# Igkv6-13 (Immunoglobulin kappa variable 6-13) in Mus musculus [A0A075B5N7]

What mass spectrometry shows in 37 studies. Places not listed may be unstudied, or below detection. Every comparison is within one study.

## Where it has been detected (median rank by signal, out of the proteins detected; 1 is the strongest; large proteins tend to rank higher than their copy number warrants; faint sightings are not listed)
* efferent mesenteric lymph — #88 of 350 (1 study)
* afferent mesenteric lymph — #110 of 330 (1 study)
* blood plasma — #140 of 440 (7 studies, 85 to 370)
* blood plasma (Mus musculus with Candida albicans) — #220 of 450 (1 study)
* synovial fluid — #490 of 2000 (1 study)
* cerebrospinal fluid — #600 of 2100 (2 studies, 570 to 630)
* bloodstream-form parasites (Trypanosoma brucei brucei with Mus musculus) — #1100 of 5300 (1 study)
* cardiomyocytes — #1300 of 5500 (1 study)
* kidney glomerulus — #2100 of 8800 (1 study)
* intestine — #2100 of 8000 (1 study)
* thoracic aorta — #2300 of 7900 (1 study)
* lung — #2300 of 7900 (5 studies, 2000 to 4400)
* colon — #1700 of 3400 (3 studies, 1600 to 1700)
* tibialis anterior muscle — #1500 of 2800 (1 study)
* spleen — #2800 of 8300 (3 studies, 2600 to 5800)
* heart left ventricle — #2600 of 5100 (1 study)
* heart — #2600 of 4900 (4 studies, 2200 to 3900)
* ileum — #3000 of 6100 (1 study)
* back skin — #2300 of 3600 (1 study)
* small intestine epithelium — #3100 of 4900 (1 study)
* stomach — #4000 of 7700 (1 study)
* liver — #6000 of 8600 (3 studies, 4500 to 6000)

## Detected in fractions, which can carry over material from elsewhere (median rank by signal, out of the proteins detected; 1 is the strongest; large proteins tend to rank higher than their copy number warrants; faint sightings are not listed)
* blood plasma, extracellular vesicles — #290 of 1500 (1 study)

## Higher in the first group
* aorta arch of adult male Ldlr-/- mice | high-fat diet vs normal chow diet | 2.1x (n=5)
* blood plasma of C57BL/6 (Black) mice | 12 days after Trypanosoma brucei brucei infection vs before infection, in control Black mice | 7.4x (n=3)
* blood plasma of haptoglobin-knockout mice | 12 days after Trypanosoma brucei brucei infection vs before infection, in haptoglobin-knockout mice | 19x (n=3)
* forepaws of mice | RDEB vs wild type, 3-4 weeks old | 6x (n=3)
* spleen of C57BL/6J mice | 8 weeks vs 4 weeks of age | 1.6x (n=10)

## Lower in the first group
* blood plasma of C57BL/6J wild-type mice | Candida albicans infection vs naive, in wild-type mice | 2.4x (n=6)
* blood plasma of 8-week-old C57BL/6J wild-type mice | yeast infection (72 h) vs naive, in wild-type mice | 2.4x (n=6)
* cerebrospinal fluid of 3-month-old C57BL/6J mice | pexidartinib (PLX3397) microglia depletion vs untreated control | 1.8x (n=9)
* intestinal epithelial cells isolated from the colon of mice | wild-type Citrobacter rodentium infection vs uninfected | 1.7x (n=2)
* liver of mice fed a choline-deficient, L-amino acid-defined, high-fat diet | CGI-58 ASO vs control ASO, both on CDAHFD | 1.6x (n=6)